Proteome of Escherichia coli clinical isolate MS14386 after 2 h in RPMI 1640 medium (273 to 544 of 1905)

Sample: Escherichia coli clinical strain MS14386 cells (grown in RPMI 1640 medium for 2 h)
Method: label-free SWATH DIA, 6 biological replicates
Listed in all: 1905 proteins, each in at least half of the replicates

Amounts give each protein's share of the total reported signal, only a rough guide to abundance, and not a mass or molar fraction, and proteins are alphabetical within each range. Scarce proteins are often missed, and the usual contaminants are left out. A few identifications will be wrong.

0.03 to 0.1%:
accA, Acetyl-coenzyme A carboxylase carboxyl transferase subunit alpha [P0ABD5]
accD, Acetyl-coenzyme A carboxylase carboxyl transferase subunit beta [P0A9Q5]
aceB, Malate synthase A [P08997]
acpP, Acyl carrier protein [P0A6A8]
acrB, Multidrug efflux pump subunit AcrB [P31224]
acs, Acetyl-coenzyme A synthetase [P27550]
ahpF, Alkyl hydroperoxide reductase subunit F [P35340]
ahr, Aldehyde reductase Ahr [P27250]
aldB, Aldehyde dehydrogenase B [P37685]
argS, Arginine--tRNA ligase [P11875]
artI, Putative ABC transporter arginine-binding protein 2 [P30859]
asd, Aspartate-semialdehyde dehydrogenase [P0A9Q9]
atpG, ATP synthase gamma chain [P0ABA6]
atpH, ATP synthase subunit delta [P0ABA4]
bamB, Outer membrane protein assembly factor BamB [P77774]
bamC, Outer membrane protein assembly factor BamC [P0A903]
bamD, Outer membrane protein assembly factor BamD [P0AC02]
bcp, Peroxiredoxin Bcp [P0AE52]
cadA, Inducible lysine decarboxylase [P0A9H3]
carA, Carbamoyl phosphate synthase small chain [P0A6F1]
cbpA, Curved DNA-binding protein [P36659]
clpA, ATP-dependent Clp protease ATP-binding subunit ClpA [P0ABH9]
clpP, ATP-dependent Clp protease proteolytic subunit [P0A6G7]
clpX, ATP-dependent Clp protease ATP-binding subunit ClpX [P0A6H1]
copA, Copper-exporting P-type ATPase [Q59385]
cpdB, 2',3'-cyclic-nucleotide 2'-phosphodiesterase/3'-nucleotidase [P08331]
crp, DNA-binding transcriptional dual regulator CRP [P0ACJ8]
cspA, Cold shock protein CspA [P0A9X9]
cysQ, 3'(2'),5'-bisphosphate nucleotidase CysQ [P22255]
dacA, D-alanyl-D-alanine carboxypeptidase DacA [P0AEB2]
dacC, D-alanyl-D-alanine carboxypeptidase DacC [P08506]
damX, Cell division protein DamX [P11557]
dcrB, Inner membrane lipoprotein DcrB [P0AEE1]
ddlA, D-alanine--D-alanine ligase A [P0A6J8]
def, Peptide deformylase [P0A6K3]
degQ, Periplasmic pH-dependent serine endoprotease DegQ [P39099]
deoC, Deoxyribose-phosphate aldolase [P0A6L0]
der, GTPase Der [P0A6P5]
dksA, RNA polymerase-binding transcription factor DksA [P0ABS1]
dmsA, Dimethyl sulfoxide reductase DmsA [P18775]
dsbA, Thiol:disulfide interchange protein DsbA [P0AEG4]
eda, KHG/KDPG aldolase [P0A955]
efp, Elongation factor P [P0A6N4]
fabA, 3-hydroxydecanoyl-[acyl-carrier-protein] dehydratase [P0A6Q3]
fabD, Malonyl CoA-acyl carrier protein transacylase [P0AAI9]
fabF, 3-oxoacyl-[acyl-carrier-protein] synthase 2 [P0AAI5]
fabH, Beta-ketoacyl-[acyl-carrier-protein] synthase III [P0A6R0]
ffh, Signal recognition particle protein [P0AGD7]
fklB, FKBP-type 22 kDa peptidyl-prolyl cis-trans isomerase [P0A9L3]
folP, Dihydropteroate synthase [P0AC13]
frdB, Fumarate reductase iron-sulfur subunit [P0AC47]
gabD, Succinate-semialdehyde dehydrogenase [NADP(+)] GabD [P25526]
gabT, 4-aminobutyrate aminotransferase GabT [P22256]
galM, Aldose 1-epimerase [P0A9C3]
galU, UTP--glucose-1-phosphate uridylyltransferase [P0AEP3]
gcvH, Glycine cleavage system H protein [P0A6T9]
gcvT, Aminomethyltransferase [P27248]
glcB, Malate synthase G [P37330]
gldA, Glycerol dehydrogenase [P0A9S5]
glmU, Bifunctional protein GlmU [P0ACC7]
glnH, Glutamine-binding periplasmic protein [P0AEQ3]
glnS, Glutamine--tRNA ligase [P00962]
glpA, Anaerobic glycerol-3-phosphate dehydrogenase subunit A [P0A9C0]
glpD, Aerobic glycerol-3-phosphate dehydrogenase [P13035]
glsA1, Glutaminase 1 [P77454]
gltB, Glutamate synthase [NADPH] large chain [P09831]
gltX, Glutamate--tRNA ligase [P04805]
gmhA, Phosphoheptose isomerase [P63224]
gpmI, 2,3-bisphosphoglycerate-independent phosphoglycerate mutase [P37689]
grpE, Protein GrpE [P09372]
grxD, Glutaredoxin 4 [P0AC69]
gshB, Glutathione synthetase [P04425]
gstA, Glutathione S-transferase GstA [P0A9D2]
gyrB, DNA gyrase subunit B [P0AES6]
hemX, Protein HemX [P09127]
hinT, Purine nucleoside phosphoramidase [P0ACE7]
hisS, Histidine--tRNA ligase [P60906]
hldE, Bifunctional protein HldE [P76658]
hslO, 33 kDa chaperonin [P0A6Y5]
hyaA, Hydrogenase-1 small chain [P69739]
iadA, Isoaspartyl dipeptidase [P39377]
ilvD, Dihydroxy-acid dehydratase [P05791]
infC, Translation initiation factor IF-3 [P0A707]
iscS, Cysteine desulfurase IscS [P0A6B7]
ispG, 4-hydroxy-3-methylbut-2-en-1-yl diphosphate synthase (flavodoxin) [P62620]
ivy, Inhibitor of vertebrate lysozyme [P0AD59]
ldhA, D-lactate dehydrogenase [P52643]
lptD, LPS-assembly protein LptD [P31554]
lrp, Leucine-responsive regulatory protein [P0ACJ0]
lysS, Lysine--tRNA ligase [P0A8N3]
malE, Maltose/maltodextrin-binding periplasmic protein [P0AEX9]
malP, Maltodextrin phosphorylase [P00490]
manZ, PTS system mannose-specific EIID component [P69805]
maoP, Macrodomain Ori protein [P0ADN2]
mdoG, Glucans biosynthesis protein G [P33136]
mdtF, Multidrug resistance protein MdtF [P37637]
metG, Methionine--tRNA ligase [P00959]
metK, S-adenosylmethionine synthase [P0A817]
metQ, D-methionine-binding lipoprotein MetQ [P28635]
mfd, Transcription-repair-coupling factor [P30958]
miaB, tRNA-2-methylthio-N(6)-dimethylallyladenosine synthase [P0AEI1]
mlaC, Intermembrane phospholipid transport system binding protein MlaC [P0ADV7]
moaB, Molybdenum cofactor biosynthesis protein B [P0AEZ9]
msyB, Acidic protein MsyB [P25738]
mtlD, Mannitol-1-phosphate 5-dehydrogenase [P09424]
mtnN, 5'-methylthioadenosine/S-adenosylhomocysteine nucleosidase [P0AF12]
nadE, NH(3)-dependent NAD(+) synthetase [P18843]
nagB, Glucosamine-6-phosphate deaminase [P0A759]
narH, Respiratory nitrate reductase 1 beta chain [P11349]
narL, Nitrate/nitrite response regulator protein NarL [P0AF28]
nirB, Nitrite reductase (NADH) large subunit [P08201]
nrdA, Ribonucleoside-diphosphate reductase 1 subunit alpha [P00452]
nuoB, NADH-quinone oxidoreductase subunit B [P0AFC7]
nuoF, NADH-quinone oxidoreductase subunit F [P31979]
nusG, Transcription termination/antitermination protein NusG [P0AFG0]
ompC, Outer membrane porin C [P06996]
ompR, DNA-binding dual transcriptional regulator OmpR [P0AA16]
otsA, Trehalose-6-phosphate synthase [P31677]
panC, Pantothenate synthetase [P31663]
pepA, Cytosol aminopeptidase [P68767]
pepB, Peptidase B [P37095]
pepP, Xaa-Pro aminopeptidase [P15034]
pepQ, Xaa-Pro dipeptidase [P21165]
pepT, Peptidase T [P29745]
pfkB, ATP-dependent 6-phosphofructokinase isozyme 2 [P06999]
pheS, Phenylalanine--tRNA ligase alpha subunit [P08312]
pmbA, Metalloprotease PmbA [P0AFK0]
polA, DNA polymerase I [P00582]
potD, Spermidine/putrescine-binding periplasmic protein [P0AFK9]
ppnN, Pyrimidine/purine nucleotide 5'-monophosphate nucleosidase [P0ADR8]
proA, Gamma-glutamyl phosphate reductase [P07004]
pstS, Phosphate-binding protein PstS [P0AG82]
ptsG, PTS system glucose-specific EIICB component [P69786]
purF, Amidophosphoribosyltransferase [P0AG16]
pyrB, Aspartate carbamoyltransferase catalytic subunit [P0A786]
pyrC, Dihydroorotase [P05020]
pyrH, Uridylate kinase [P0A7E9]
pyrI, Aspartate carbamoyltransferase regulatory chain [P0A7F3]
qorA, Quinone oxidoreductase 1 [P28304]
raiA, Ribosome-associated inhibitor A [P0AD49]
ribC, Riboflavin synthase [P0AFU8]
rnr, Ribonuclease R [P21499]
rplP, Large ribosomal subunit protein uL16 [P0ADY7]
rpmF, Large ribosomal subunit protein bL32 [P0A7N4]
rpoZ, DNA-directed RNA polymerase subunit omega [P0A800]
rpsN, Small ribosomal subunit protein uS14 [P0AG59]
secA, Protein translocase subunit SecA [P10408]
secB, Protein-export protein SecB [P0AG86]
selD, Selenide, water dikinase [P16456]
serA, D-3-phosphoglycerate dehydrogenase [P0A9T0]
sodA, Superoxide dismutase [Mn] [P00448]
sodC, Superoxide dismutase [Cu-Zn] [P0AGD1]
speB, Agmatinase [P60651]
sra, Stationary-phase-induced ribosome-associated protein [P68191]
sthA, Soluble pyridine nucleotide transhydrogenase [P27306]
stpA, DNA-binding protein StpA [P0ACG1]
sufC, Probable ATP-dependent transporter SufC [P77499]
surA, Chaperone SurA [P0ABZ6]
tcyJ, L-cystine-binding protein TcyJ [P0AEM9]
tdcE, PFL-like enzyme TdcE [P42632]
tdh, L-threonine 3-dehydrogenase [P07913]
thrC, Threonine synthase [P00934]
tmaR, Pole-localizer protein TmaR [P0A8M6]
tolB, Tol-Pal system protein TolB [P0A855]
tolC, Outer membrane protein TolC [P02930]
topA, DNA topoisomerase 1 [P06612]
treA, Periplasmic trehalase [P13482]
trhP, tRNA hydroxylation protein P [P76403]
trpB, Tryptophan synthase beta chain [P0A879]
trpC, Tryptophan biosynthesis protein TrpCF [P00909]
trpS, Tryptophan--tRNA ligase [P00954]
trxB, Thioredoxin reductase [P0A9P4]
tyrS, Tyrosine--tRNA ligase [P0AGJ9]
uspD, Universal stress protein D [P0AAB8]
uspG, Universal stress protein UP12 [P39177]
uxaC, Uronate isomerase [P0A8G3]
uxuA, Mannonate dehydratase [P24215]
wecB, UDP-N-acetylglucosamine 2-epimerase [P27828]
yaeH, UPF0325 protein YaeH [P62768]
yahO, Uncharacterized protein YahO [P75694]
yajC, Sec translocon accessory complex subunit YajC [P0ADZ7]
ybaY, Uncharacterized lipoprotein YbaY [P77717]
ybeZ, PhoH-like protein [P0A9K3]
ybhB, UPF0098 protein YbhB [P12994]
ybiB, Uncharacterized protein YbiB [P30177]
ybiS, Probable L,D-transpeptidase YbiS [P0AAX8]
yccJ, Uncharacterized protein YccJ [P0AB14]
ychF, Ribosome-binding ATPase YchF [P0ABU2]
yciN, Protein YciN [P0AB61]
ydbK, Probable pyruvate-flavodoxin oxidoreductase [P52647]
ydcH, Uncharacterized protein YdcH [P0ACW6]
yeaD, Putative glucose-6-phosphate 1-epimerase [P39173]
yeaG, Serine/threonine kinase YeaG [P0ACY3]
yeeZ, Protein YeeZ [P0AD12]
yfcZ, UPF0381 protein YfcZ [P0AD33]
yfgD, Uncharacterized protein YfgD [P76569]
ygaM, Uncharacterized protein YgaM [P0ADQ7]
ygiN, Probable quinol monooxygenase YgiN [P0ADU2]
yhbO, Protein/nucleic acid deglycase 2 [P45470]
yhhA, Uncharacterized protein YhhA [P0ADX7]
yiiM, Protein YiiM [P32157]
yjbR, Uncharacterized protein YjbR [P0AF50]
yjgR, Uncharacterized protein YjgR [P39342]
ykgG, Uncharacterized protein YkgG [P77433]
ynhG, Probable L,D-transpeptidase YnhG [P76193]
yqhD, NADPH-dependent aldehyde reductase YqhD [Q46856]

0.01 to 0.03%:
adhP, Alcohol dehydrogenase, propanol-preferring [P39451]
bglX, Periplasmic beta-glucosidase [P33363]
dcyD, D-cysteine desulfhydrase [P76316]
dppA, Dipeptide-binding protein [P23847]
dsbC, Thiol:disulfide interchange protein DsbC [P0AEG6]
erfK, Probable L,D-transpeptidase ErfK/SrfK [P39176]
fbp, Fructose-1,6-bisphosphatase class 1 [P0A993]
fdoG, Formate dehydrogenase-O major subunit [P32176]
frsA, Esterase FrsA [P04335]
ftsY, Signal recognition particle receptor FtsY [P10121]
fur, Ferric uptake regulation protein [P0A9A9]
garR, 2-hydroxy-3-oxopropionate reductase [P0ABQ2]
gfcE, Putative polysaccharide export protein GfcE [P0A932]
glgA, Glycogen synthase [P0A6U8]
gltD, Glutamate synthase [NADPH] small chain [P09832]
gpsA, Glycerol-3-phosphate dehydrogenase [NAD(P)+] [P0A6S7]
greA, Transcription elongation factor GreA [P0A6W5]
gshA, Glutamate--cysteine ligase [P0A6W9]
hpt, Hypoxanthine phosphoribosyltransferase [P0A9M2]
ilvA, L-threonine dehydratase biosynthetic IlvA [P04968]
infA, Translation initiation factor IF-1 [P69222]
lepA, Elongation factor 4 [P60785]
lldD, L-lactate dehydrogenase [P33232]
lpoA, Penicillin-binding protein activator LpoA [P45464]
lpoB, Penicillin-binding protein activator LpoB [P0AB38]
maeA, NAD-dependent malic enzyme [P26616]
manA, Mannose-6-phosphate isomerase [P00946]
manB, Phosphomannomutase [P24175]
menB, 1,4-dihydroxy-2-naphthoyl-CoA synthase [P0ABU0]
mpl, UDP-N-acetylmuramate--L-alanyl-gamma-D-glutamyl-meso-2,6-diaminoheptandioate ligase [P37773]
mrp, Iron-sulfur cluster carrier protein [P0AF08]
mscS, Small-conductance mechanosensitive channel [P0C0S1]
mtlA, PTS system mannitol-specific EIICBA component [P00550]
murA, UDP-N-acetylglucosamine 1-carboxyvinyltransferase [P0A749]
nagA, N-acetylglucosamine-6-phosphate deacetylase [P0AF18]
ndk, Nucleoside diphosphate kinase [P0A763]
panB, 3-methyl-2-oxobutanoate hydroxymethyltransferase [P31057]
phoP, Transcriptional regulatory protein PhoP [P23836]
pliG, Inhibitor of g-type lysozyme [P76002]
pntA, NAD(P) transhydrogenase subunit alpha [P07001]
ppk, Polyphosphate kinase [P0A7B1]
prfB, Peptide chain release factor RF2 [P07012]
prpC, 2-methylcitrate synthase [P31660]
psiF, Phosphate starvation-inducible protein PsiF [P0AFM4]
pspA, Phage shock protein A [P0AFM6]
pth, Peptidyl-tRNA hydrolase [P0A7D1]
purE, N5-carboxyaminoimidazole ribonucleotide mutase [P0AG18]
purM, Phosphoribosylformylglycinamidine cyclo-ligase [P08178]
rhlB, ATP-dependent RNA helicase RhlB [P0A8J8]
ribE, 6,7-dimethyl-8-ribityllumazine synthase [P61714]
rnb, Exoribonuclease 2 [P30850]
rraB, Regulator of ribonuclease activity B [P0AF90]
sdaA, L-serine dehydratase 1 [P16095]
secD, Protein translocase subunit SecD [P0AG90]
seqA, Negative modulator of initiation of replication [P0AFY8]
srmB, ATP-dependent RNA helicase SrmB [P21507]
suhB, Nus factor SuhB [P0ADG4]
trpE, Anthranilate synthase component 1 [P00895]
ucpA, Oxidoreductase UcpA [P37440]
uvrA, UvrABC system protein A [P0A698]
yccU, Uncharacterized protein YccU [P75874]
ydjA, Putative NAD(P)H nitroreductase YdjA [P0ACY1]
yebC, Probable transcriptional regulatory protein YebC [P0A8A0]
yehZ, Glycine betaine-binding protein YehZ [P33362]
yihD, Protein YihD [P0ADP9]
zapG, Z-ring associated protein G [P0ADW3]